myo5a.S (Unconventional myosin-Va), Xenopus laevis

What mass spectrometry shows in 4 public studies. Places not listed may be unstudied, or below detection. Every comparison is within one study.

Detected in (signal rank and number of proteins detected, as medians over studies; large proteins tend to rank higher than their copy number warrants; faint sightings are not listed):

- oocytes  rank 2100 of 5100 (1 study)

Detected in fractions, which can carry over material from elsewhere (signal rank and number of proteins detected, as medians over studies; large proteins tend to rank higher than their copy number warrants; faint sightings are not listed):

- egg extract, sucrose gradient fraction  rank 570 of 2000 (1 study)

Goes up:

- Xenopus laevis A6-MCI kidney epithelial cells (inducible Multicilin); dexamethasone (72 h) vs not induced: 1.6× (n=3)

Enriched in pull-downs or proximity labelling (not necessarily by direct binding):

- anti-IgG, anti-DCC and anti-Nrp1 immunoprecipitates from brains of Xenopus laevis embryos; Nrp1 pull-down vs IgG control pull-down: 7.3× (n=2)